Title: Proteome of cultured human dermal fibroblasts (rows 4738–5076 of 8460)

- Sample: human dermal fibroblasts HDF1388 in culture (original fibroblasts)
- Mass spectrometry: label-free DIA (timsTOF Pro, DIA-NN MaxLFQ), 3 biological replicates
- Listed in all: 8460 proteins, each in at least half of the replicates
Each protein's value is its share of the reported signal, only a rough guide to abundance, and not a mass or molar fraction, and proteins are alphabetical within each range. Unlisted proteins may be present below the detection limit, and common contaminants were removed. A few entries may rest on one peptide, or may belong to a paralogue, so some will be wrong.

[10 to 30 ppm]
- ATP-binding cassette sub-family C member 9 (ABCC9) [O60706]
- sn-1-specific diacylglycerol lipase ABHD11 (ABHD11) [Q8NFV4]
- Alpha/beta hydrolase domain-containing protein 17C (ABHD17C) [Q6PCB6]
- (Lyso)-N-acylphosphatidylethanolamine lipase (ABHD4) [Q8TB40]
- Isobutyryl-CoA dehydrogenase, mitochondrial (ACAD8) [Q9UKU7]
- Acetyl-coenzyme A synthetase 2-like, mitochondrial (ACSS1) [Q9NUB1]
- Adenylate cyclase type 7 (ADCY7) [P51828]
- Activity-dependent neuroprotector homeobox protein (ADNP) [Q9H2P0]
- Anterior gradient protein 3 (AGR3) [Q8TD06]
- Alpha-1,2-mannosyltransferase ALG9 (ALG9) [Q9H6U8]
- Activating molecule in BECN1-regulated autophagy protein 1 (AMBRA1) [Q9C0C7]
- Archaemetzincin-2 (AMZ2) [Q86W34]
- Ankyrin repeat and MYND domain-containing protein 2 (ANKMY2) [Q8IV38]
- Ankyrin repeat domain-containing protein 54 (ANKRD54) [Q6NXT1]
- AP-5 complex subunit beta-1 (AP5B1) [Q2VPB7]
- Apoptotic protease-activating factor 1 (APAF1) [O14727]
- Apolipoprotein D (APOD) [P05090]
- Brefeldin A-inhibited guanine nucleotide-exchange protein 2 (ARFGEF2) [Q9Y6D5]
- Rho GTPase-activating protein 10 (ARHGAP10) [A1A4S6]
- Rho GTPase-activating protein 24 (ARHGAP24) [Q8N264]
- AT-rich interactive domain-containing protein 1B (ARID1B) [Q8NFD5]
- Activating transcription factor 7-interacting protein 2 (ATF7IP2) [Q5U623]
- Protein Atg16l2 (ATG16L2) [Q8NAA4]
- Atlastin-2 (ATL2) [Q8NHH9]
- Serine-protein kinase ATM (ATM) [Q13315]
- Ataxin-7-like protein 3B (ATXN7L3B) [Q96GX2]
- BBSome complex member BBS5 (BBS5) [Q8N3I7]
- BBSome complex member BBS7 (BBS7) [Q8IWZ6]
- BCAS3 microtubule associated cell migration factor (BCAS3) [Q9H6U6]
- BRCA2 and CDKN1A-interacting protein (BCCIP) [Q9P287]
- BCL2/adenovirus E1B 19 kDa protein-interacting protein 3-like (BNIP3L) [O60238]
- BolA-like protein 3 (BOLA3) [Q53S33]
- BRCA1-associated protein (BRAP) [Q7Z569]
- TATA-binding protein-associated factor 172 (BTAF1) [O14981]
- Uncharacterized protein C1orf50 (C1orf50) [Q9BV19]
- Splicing factor C9orf78 (C9orf78) [Q9NZ63]
- VWFA and cache domain-containing protein 1 (CACHD1) [Q5VU97]
- Calcium-binding and coiled-coil domain-containing protein 1 (CALCOCO1) [Q9P1Z2]
- Soluble calcium-activated nucleotidase 1 (CANT1) [Q8WVQ1]
- N-acetylneuraminate (7)9-O-acetyltransferase (CASD1) [Q96PB1]
- Chromobox protein homolog 8 (CBX8) [Q9HC52]
- Coiled-coil domain-containing protein 9B (CCDC9B) [Q6ZUT6]
- Sialomucin core protein 24 (CD164) [Q04900]
- Ubiquitin-conjugating enzyme E2 R1 (CDC34) [P49427]
- Cdc42 effector protein 4 (CDC42EP4) [Q9H3Q1]
- Cadherin-9 (CDH9) [Q9ULB4]
- Cyclin-dependent kinase 7 (CDK7) [P50613]
- Phosphatidate cytidylyltransferase 2 (CDS2) [O95674]
- CCAAT/enhancer-binding protein zeta (CEBPZ) [Q03701]
- Cell surface hyaluronidase CEMIP2 (CEMIP2) [Q9UHN6]
- Centrosomal protein of 170 kDa protein B (CEP170B) [Q9Y4F5]
- Centrosomal protein of 41 kDa (CEP41) [Q9BYV8]
- Centrosomal protein of 44 kDa (CEP44) [Q9C0F1]
- Cilia- and flagella-associated protein 144 (CFAP144) [A6NL82]
- Craniofacial development protein 1 (CFDP1) [Q9UEE9]
- Small ribosomal subunit protein mS37 (CHCHD1) [Q96BP2]
- Chromodomain-helicase-DNA-binding protein 1-like (CHD1L) [Q86WJ1]
- Charged multivesicular body protein 7 (CHMP7) [Q8WUX9]
- Chondrolectin (CHODL) [Q9H9P2]
- Inhibitor of nuclear factor kappa-B kinase subunit alpha (CHUK) [O15111]
- Protein CIP2A (CIP2A) [Q8TCG1]
- C-type lectin domain family 2 member B (CLEC2B) [Q92478]
- Chloride intracellular channel protein 3 (CLIC3) [O95833]
- Cap-specific mRNA (nucleoside-2'-O-)-methyltransferase 1 (CMTR1) [Q8N1G2]
- CCR4-NOT transcription complex subunit 2 (CNOT2) [Q9NZN8]
- Conserved oligomeric Golgi complex subunit 4 (COG4) [Q9H9E3]
- Cleavage and polyadenylation specificity factor subunit 4 (CPSF4) [O95639]
- CUB and sushi domain-containing protein 2 (CSMD2) [Q7Z408]
- Carboxy-terminal domain RNA polymerase II polypeptide A small phosphatase 1 (CTDSP1) [Q9GZU7]
- Cathepsin F (CTSF) [Q9UBX1]
- Protein CUSTOS (CUSTOS) [Q96C57]
- Sterol 26-hydroxylase, mitochondrial (CYP27A1) [Q02318]
- DDB1- and CUL4-associated factor 13 (DCAF13) [Q9NV06]
- Dephospho-CoA kinase domain-containing protein (DCAKD) [Q8WVC6]
- Probable ATP-dependent RNA helicase DDX10 (DDX10) [Q13206]
- ATP-dependent DNA helicase DDX31 (DDX31) [Q9H8H2]
- Beta-defensin 112 (DEFB112) [Q30KQ8]
- DENN domain-containing protein 2B (DENND2B) [P78524]
- Deubiquitinase DESI2 (DESI2) [Q9BSY9]
- Dihydrofolate reductase (DHFR) [P00374]
- Polyprenol dehydrogenase (DHRSX) [Q8N5I4]
- Pre-mRNA-splicing factor ATP-dependent RNA helicase PRP16 (DHX38) [Q92620]
- Dystrophin (DMD) [P11532]
- DnaJ homolog subfamily B member 6 (DNAJB6) [O75190]
- Deoxynucleotidyltransferase terminal-interacting protein 2 (DNTTIP2) [Q5QJE6]
- Dipeptidyl peptidase 8 (DPP8) [Q6V1X1]
- Nondiscriminating glutamyl-tRNA synthetase EARS2, mitochondrial (EARS2) [Q5JPH6]
- Eukaryotic translation initiation factor 4E-binding protein 1 (EIF4EBP1) [Q13541]
- Band 4.1-like protein 5 (EPB41L5) [Q9HCM4]
- Endoplasmic reticulum metallopeptidase 1 (ERMP1) [Q7Z2K6]
- Fas apoptotic inhibitory molecule 1 (FAIM) [Q9NVQ4]
- Protein FAM234B (FAM234B) [A2RU67]
- Protein FAM98C (FAM98C) [Q17RN3]
- FAST kinase domain-containing protein 5, mitochondrial (FASTKD5) [Q7L8L6]
- F-box/LRR-repeat protein 20 (FBXL20) [Q96IG2]
- Fasciculation and elongation protein zeta-2 (FEZ2) [Q9UHY8]
- Fibroblast growth factor 1 (FGF1) [P05230]
- Protein flightless-1 homolog (FLII) [Q13045]
- Frizzled-1 (FZD1) [Q9UP38]
- Glucose-6-phosphatase 3 (G6PC3) [Q9BUM1]
- Galactocerebrosidase (GALC) [P54803]
- UDP-glucose 4-epimerase (GALE) [Q14376]
- Polypeptide N-acetylgalactosaminyltransferase 1 (GALNT1) [Q10472]
- Polypeptide N-acetylgalactosaminyltransferase 15 (GALNT15) [Q8N3T1]
- Polypeptide N-acetylgalactosaminyltransferase 4 (GALNT4) [Q8N4A0]
- N-acetylgalactosaminyltransferase 7 (GALNT7) [Q86SF2]
- Growth arrest-specific protein 1 (GAS1) [P54826]
- Transcriptional repressor p66-alpha (GATAD2A) [Q86YP4]
- GDNF family receptor alpha-1 (GFRA1) [P56159]
- GRB10-interacting GYF protein 1 (GIGYF1) [O75420]
- N-acetylglucosamine-1-phosphotransferase subunit gamma (GNPTG) [Q9UJJ9]
- G-protein coupled receptor 161 (GPR161) [Q8N6U8]
- Maleylacetoacetate isomerase (GSTZ1) [O43708]
- Transcription initiation factor IIB (GTF2B) [Q00403]
- Probable E3 ubiquitin-protein ligase HERC1 (HERC1) [Q15751]
- Hematopoietically-expressed homeobox protein HHEX (HHEX) [Q03014]
- Homeodomain-interacting protein kinase 2 (HIPK2) [Q9H2X6]
- High mobility group nucleosome-binding domain-containing protein 5 (HMGN5) [P82970]
- BLOC-2 complex member HPS5 (HPS5) [Q9UPZ3]
- Putative heat shock protein HSP 90-beta 4 (HSP90AB4P) [Q58FF6]
- Intraflagellar transport protein 122 homolog (IFT122) [Q9HBG6]
- Intraflagellar transport protein 140 homolog (IFT140) [Q96RY7]
- Intraflagellar transport protein 22 homolog (IFT22) [Q9H7X7]
- Inositol polyphosphate-5-phosphatase A (INPP5A) [Q14642]
- Integrator complex subunit 13 (INTS13) [Q9NVM9]
- Inositol-3-phosphate synthase 1 (ISYNA1) [Q9NPH2]
- Inositol-trisphosphate 3-kinase C (ITPKC) [Q96DU7]
- Protein ITPRID2 (ITPRID2) [P28290]
- Junction-mediating and -regulatory protein (JMY) [Q8N9B5]
- BTB/POZ domain-containing protein KCTD5 (KCTD5) [Q9NXV2]
- Kelch-like ECH-associated protein 1 (KEAP1) [Q14145]
- Uncharacterized protein KIAA1143 (KIAA1143) [Q96AT1]
- Kinesin-like protein KIF15 (KIF15) [Q9NS87]
- La-related protein 4 (LARP4) [Q71RC2]
- Leucine--tRNA ligase, mitochondrial (LARS2) [Q15031]
- Leptin receptor gene-related protein (LEPROT) [O15243]
- LHFPL tetraspan subfamily member 6 protein (LHFPL6) [Q9Y693]
- Protein LIAT1 (LIAT1) [Q6ZQX7]
- LIM and senescent cell antigen-like-containing domain protein 2 (LIMS2) [Q7Z4I7]
- Leucine-rich repeat-containing protein 36 (LRRC36) [Q1X8D7]
- Volume-regulated anion channel subunit LRRC8A (LRRC8A) [Q8IWT6]
- Protein LTV1 homolog (LTV1) [Q96GA3]
- LYR motif-containing protein 4 (LYRM4) [Q9HD34]
- Complex III assembly factor LYRM7 (LYRM7) [Q5U5X0]
- Leucine-zipper-like transcriptional regulator 1 (LZTR1) [Q8N653]
- MAD2L1-binding protein (MAD2L1BP) [Q15013]
- Protein MANBAL (MANBAL) [Q9NQG1]
- Mitogen-activated protein kinase kinase kinase 19 (MAP3K19) [Q56UN5]
- Mitogen-activated protein kinase kinase kinase kinase 4 (MAP4K4) [O95819]
- MAP7 domain-containing protein 3 (MAP7D3) [Q8IWC1]
- Germinal-center associated nuclear protein (MCM3AP) [O60318]
- Mediator of RNA polymerase II transcription subunit 15 (MED15) [Q96RN5]
- Mediator of RNA polymerase II transcription subunit 18 (MED18) [Q9BUE0]
- Mediator of RNA polymerase II transcription subunit 20 (MED20) [Q9H944]
- Microfibrillar-associated protein 1 (MFAP1) [P55081]
- Molybdate-anion transporter (MFSD5) [Q6N075]
- Microsomal glutathione S-transferase 2 (MGST2) [Q99735]
- MICOS complex subunit MIC10 (MICOS10) [Q5TGZ0]
- GATOR2 complex protein MIOS (MIOS) [Q9NXC5]
- Target of rapamycin complex subunit LST8 (MLST8) [Q9BVC4]
- Vacuolar fusion protein MON1 homolog B (MON1B) [Q7L1V2]
- Ras-related protein M-Ras (MRAS) [O14807]
- Large ribosomal subunit protein uL3m (MRPL3) [P09001]
- Large ribosomal subunit protein bL34m (MRPL34) [Q9BQ48]
- Small ribosomal subunit protein bS16m (MRPS16) [Q9Y3D3]
- Large ribosomal subunit protein mL65 (MRPS30) [Q9NP92]
- Small ribosomal subunit protein mS31 (MRPS31) [Q92665]
- Small ribosomal subunit protein mS33 (MRPS33) [Q9Y291]
- Small ribosomal subunit protein mS34 (MRPS34) [P82930]
- Growth/differentiation factor 8 (MSTN) [O14793]
- Metastasis-associated protein MTA3 (MTA3) [Q9BTC8]
- Translation initiation factor IF-2, mitochondrial (MTIF2) [P46199]
- Mitochondrial transcription rescue factor 1 (MTRES1) [Q9P0P8]
- Methionine synthase reductase (MTRR) [Q9UBK8]
- Myelin transcription factor 1-like protein (MYT1L) [Q9UL68]
- Mitotic-spindle organizing protein 2B (MZT2B) [Q6NZ67]
- N-alpha-acetyltransferase 20 (NAA20) [P61599]
- Neurobeachin (NBEA) [Q8NFP9]
- Nuclear cap-binding protein subunit 3 (NCBP3) [Q53F19]
- Cytoplasmic protein NCK2 (NCK2) [O43639]
- NADPH-dependent diflavin oxidoreductase 1 (NDOR1) [Q9UHB4]
- Complex I intermediate-associated protein 30, mitochondrial (NDUFAF1) [Q9Y375]
- Arginine-hydroxylase NDUFAF5, mitochondrial (NDUFAF5) [Q5TEU4]
- NADH dehydrogenase [ubiquinone] 1 beta subcomplex subunit 1 (NDUFB1) [O75438]
- Protein NEDD1 (NEDD1) [Q8NHV4]
- Serine/threonine-protein kinase Nek1 (NEK1) [Q96PY6]
- Negative elongation factor C/D (NELFCD) [Q8IXH7]
- Negative elongation factor E (NELFE) [P18615]
- Nestin (NES) [P48681]
- NFATC2-interacting protein (NFATC2IP) [Q8NCF5]
- MKI67 FHA domain-interacting nucleolar phosphoprotein (NIFK) [Q9BYG3]
- Nipped-B-like protein (NIPBL) [Q6KC79]
- NLR family CARD domain-containing protein 3 (NLRC3) [Q7RTR2]
- NACHT, LRR and PYD domains-containing protein 2 (NLRP2) [Q9NX02]
- Nucleolar protein 10 (NOL10) [Q9BSC4]
- Nucleolar protein 6 (NOL6) [Q9H6R4]
- U3 small nucleolar RNA-associated protein NOL7 (NOL7) [Q9UMY1]
- BOS complex subunit NOMO2 (NOMO2) [Q5JPE7]
- Nucleolar protein 14 (NOP14) [P78316]
- Protein FAN (NSMAF) [Q92636]
- NACHT and WD repeat domain-containing protein 2 (NWD2) [Q9ULI1]
- ORM1-like protein 3 (ORMDL3) [Q8N138]
- Presenilin-associated rhomboid-like protein, mitochondrial (PARL) [Q9H300]
- Lymphokine-activated killer T-cell-originated protein kinase (PBK) [Q96KB5]
- Protein piccolo (PCLO) [Q9Y6V0]
- PDZ domain-containing protein 8 (PDZD8) [Q8NEN9]
- Peroxisomal trans-2-enoyl-CoA reductase (PECR) [Q9BY49]
- Phosphatase and actin regulator 2 (PHACTR2) [O75167]
- Sesquipedalian-2 (PHETA2) [Q6ICB4]
- Phosphatidylinositol 4,5-bisphosphate 3-kinase catalytic subunit alpha isoform (PIK3CA) [P42336]
- Phosphoinositide-3-kinase-interacting protein 1 (PIK3IP1) [Q96FE7]
- Phosphatidylinositol 3-kinase regulatory subunit beta (PIK3R2) [O00459]
- Pirin (PIR) [O00625]
- Polycystin-2 (PKD2) [Q13563]
- Urokinase-type plasminogen activator (PLAU) [P00749]
- Pleckstrin homology domain-containing family M member 1 (PLEKHM1) [Q9Y4G2]
- Polyisoprenoid diphosphate/phosphate phosphohydrolase PLPP6 (PLPP6) [Q8IY26]
- Plexin-C1 (PLXNC1) [O60486]
- DNA-directed RNA polymerase II subunit RPB4 (POLR2D) [O15514]
- DNA-directed RNA polymerases I, II, and III subunit RPABC2 (POLR2F) [P61218]
- DNA-directed RNA polymerase III subunit RPC1 (POLR3A) [O14802]
- Protein phosphatase 1 regulatory subunit 3F (PPP1R3F) [Q6ZSY5]
- Serine/threonine-protein phosphatase 4 regulatory subunit 2 (PPP4R2) [Q9NY27]
- Serine/threonine-protein phosphatase 4 regulatory subunit 3A (PPP4R3A) [Q6IN85]
- Serine/threonine-protein phosphatase 6 regulatory subunit 1 (PPP6R1) [Q9UPN7]
- Serine/threonine-protein phosphatase 6 regulatory subunit 2 (PPP6R2) [O75170]
- Protein arginine N-methyltransferase 7 (PRMT7) [Q9NVM4]
- Proline-rich protein 14 (PRR14) [Q9BWN1]
- Paired mesoderm homeobox protein 2 (PRRX2) [Q99811]
- Prostamide/prostaglandin F synthase (PRXL2B) [Q8TBF2]
- PSME3-interacting protein (PSME3IP1) [Q9GZU8]
- Protein prenyltransferase alpha subunit repeat-containing protein 1 (PTAR1) [Q7Z6K3]
- Phosphatidylserine synthase 2 (PTDSS2) [Q9BVG9]
- Tyrosine-protein phosphatase non-receptor type 14 (PTPN14) [Q15678]
- Pumilio homolog 2 (PUM2) [Q8TB72]
- Poliovirus receptor (PVR) [P15151]
- Ras-related protein Rab-2B (RAB2B) [Q8WUD1]
- RNA guanine-N7 methyltransferase activating subunit (RAMAC) [Q9BTL3]
- RCC1-like G exchanging factor-like protein (RCC1L) [Q96I51]
- Receptor expression-enhancing protein 4 (REEP4) [Q9H6H4]
- Regulator of G-protein signaling 3 (RGS3) [P49796]
- Rapamycin-insensitive companion of mTOR (RICTOR) [Q6R327]
- Serine/threonine-protein kinase RIO2 (RIOK2) [Q9BVS4]
- Rho family-interacting cell polarization regulator 2 (RIPOR2) [Q9Y4F9]
- Ribonuclease H2 subunit C (RNASEH2C) [Q8TDP1]
- 2-5A-dependent ribonuclease (RNASEL) [Q05823]
- E3 ubiquitin-protein ligase RNF167 (RNF167) [Q9H6Y7]
- Ribosome production factor 1 (RPF1) [Q9H9Y2]
- Ribosomal protein S6 kinase alpha-4 (RPS6KA4) [O75676]
- Ribosomal protein S6 kinase beta-1 (RPS6KB1) [P23443]
- Ribosomal RNA processing protein 1 homolog B (RRP1B) [Q14684]
- Probable ribosome biogenesis protein RLP24 (RSL24D1) [Q9UHA3]
- RING finger and SPRY domain-containing protein 1 (RSPRY1) [Q96DX4]
- Replication termination factor 2 (RTF2) [Q9BY42]
- RWD domain-containing protein 1 (RWDD1) [Q9H446]
- RWD domain-containing protein 4 (RWDD4) [Q6NW29]
- Sphingosine 1-phosphate receptor 3 (S1PR3) [Q99500]
- Protein Smaug homolog 1 (SAMD4A) [Q9UPU9]
- Myotubularin-related protein 13 (SBF2) [Q86WG5]
- Protein strawberry notch homolog 1 (SBNO1) [A3KN83]
- SR-related and CTD-associated factor 8 (SCAF8) [Q9UPN6]
- Signal peptide, CUB and EGF-like domain-containing protein 3 (SCUBE3) [Q8IX30]
- Selenoprotein H (SELENOH) [Q8IZQ5]
- Small EDRK-rich factor 2 (SERF2) [P84101]
- Vesicle transport protein SFT2B (SFT2D2) [O95562]
- Sphingosine-1-phosphate lyase 1 (SGPL1) [O95470]
- SH3 and PX domain-containing protein 2A (SH3PXD2A) [Q5TCZ1]
- Protein shisa-4 (SHISA4) [Q96DD7]
- Protein Shroom3 (SHROOM3) [Q8TF72]
- Signal-induced proliferation-associated protein 1 (SIPA1) [Q96FS4]
- NAD-dependent protein deacetylase sirtuin-3, mitochondrial (SIRT3) [Q9NTG7]
- Schlafen family member 11 (SLFN11) [Q7Z7L1]
- Slit homolog 2 protein (SLIT2) [O94813]
- SWI/SNF-related matrix-associated actin-dependent regulator of chromatin subfamily A member 4 (SMARCA4) [P51532]
- Serine/threonine-protein kinase SMG1 (SMG1) [Q96Q15]
- Survival of motor neuron-related-splicing factor 30 (SMNDC1) [O75940]
- Histone-lysine N-methyltransferase SMYD3 (SMYD3) [Q9H7B4]
- Sorting nexin-11 (SNX11) [Q9Y5W9]
- Nuclear autoantigen Sp-100 (SP100) [P23497]
- Serine protease inhibitor Kazal-type 5 (SPINK5) [Q9NQ38]
- Signal peptide peptidase-like 2C (SPPL2C) [Q8IUH8]
- SLIT-ROBO Rho GTPase-activating protein 2 (SRGAP2) [O75044]
- Protein SSXT (SS18) [Q15532]
- Signal transducer and activator of transcription 5B (STAT5B) [P51692]
- Metalloreductase STEAP4 (STEAP4) [Q687X5]
- Serine/threonine-protein kinase 16 (STK16) [O75716]
- Serine/threonine-protein kinase 25 (STK25) [O00506]
- Small ubiquitin-related modifier 3 (SUMO3) [P55854]
- TGF-beta-activated kinase 1 and MAP3K7-binding protein 2 (TAB2) [Q9NYJ8]
- Transcriptional adapter 2-beta (TADA2B) [Q86TJ2]
- Tafazzin (TAFAZZIN) [Q16635]
- Transport and Golgi organization protein 6 homolog (TANGO6) [Q9C0B7]
- Transmembrane anterior posterior transformation protein 1 homolog (TAPT1) [Q6NXT6]
- Deoxyribonuclease TATDN1 (TATDN1) [Q6P1N9]
- TATA-box-binding protein (TBP) [P20226]
- TATA box-binding protein-like 1 (TBPL1) [P62380]
- Transcription elongation factor A protein 1 (TCEA1) [P23193]
- Testis-expressed protein 2 (TEX2) [Q8IWB9]
- Transforming growth factor beta-1 proprotein (TGFB1) [P01137]
- TGF-beta receptor type-2 (TGFBR2) [P37173]
- THO complex subunit 1 (THOC1) [Q96FV9]
- Mitochondrial import inner membrane translocase subunit Tim29 (TIMM29) [Q9BSF4]
- Serine/threonine-protein kinase tousled-like 2 (TLK2) [Q86UE8]
- Protein kish-A (TMEM167A) [Q8TBQ9]
- Transmembrane protein with metallophosphoesterase domain (TMPPE) [Q6ZT21]
- Mitochondrial import receptor subunit TOM20 homolog (TOMM20) [Q15388]
- Mitochondrial import receptor subunit TOM40B (TOMM40L) [Q969M1]
- Torsin-3A (TOR3A) [Q9H497]
- Trafficking protein particle complex subunit 13 (TRAPPC13) [A5PLN9]
- Trafficking protein particle complex subunit 9 (TRAPPC9) [Q96Q05]
- Tripartite motif-containing protein 5 (TRIM5) [Q9C035]
- Telomerase RNA component interacting RNase (TRIR) [Q9BQ61]
- tRNA (guanine(10)-N(2))-methyltransferase TRMT11 (TRMT11) [Q7Z4G4]
- Ubiquitin/ISG15-conjugating enzyme E2 L6 (UBE2L6) [O14933]
- Upstream-binding protein 1 (UBP1) [Q9NZI7]
- E3 ubiquitin-protein ligase UBR5 (UBR5) [O95071]
- Uridine-cytidine kinase-like 1 (UCKL1) [Q9NWZ5]
- Unconventional prefoldin RPB5 interactor 1 (URI1) [O94763]
- Ubiquitin carboxyl-terminal hydrolase 40 (USP40) [Q9NVE5]
- Vezatin (VEZT) [Q9HBM0]
- Vacuole membrane protein 1 (VMP1) [Q96GC9]
- Serine/threonine-protein kinase VRK1 (VRK1) [Q99986]
- Tryptophan--tRNA ligase, mitochondrial (WARS2) [Q9UGM6]
- pre-mRNA 3' end processing protein WDR33 (WDR33) [Q9C0J8]
- WD repeat domain phosphoinositide-interacting protein 4 (WDR45) [Q9Y484]
- WD repeat-containing protein 54 (WDR54) [Q9H977]
- WD repeat-containing protein 7 (WDR7) [Q9Y4E6]
- WD repeat-containing protein 75 (WDR75) [Q8IWA0]
- Exportin-6 (XPO6) [Q96QU8]
- DNA repair protein XRCC4 (XRCC4) [Q13426]
- Xylosyltransferase 2 (XYLT2) [Q9H1B5]
- Protein YIPF6 (YIPF6) [Q96EC8]
- Zinc finger and BTB domain-containing protein 20 (ZBTB20) [Q9HC78]
- Zinc finger and BTB domain-containing protein 7A (ZBTB7A) [O95365]
- Zinc finger CCCH domain-containing protein 11A (ZC3H11A) [O75152]
- Palmitoyltransferase ZDHHC13 (ZDHHC13) [Q8IUH4]
- Protein zer-1 homolog (ZER1) [Q7Z7L7]
- Zinc finger FYVE domain-containing protein 16 (ZFYVE16) [Q7Z3T8]
- Zinc finger protein 541 (ZNF541) [Q9H0D2]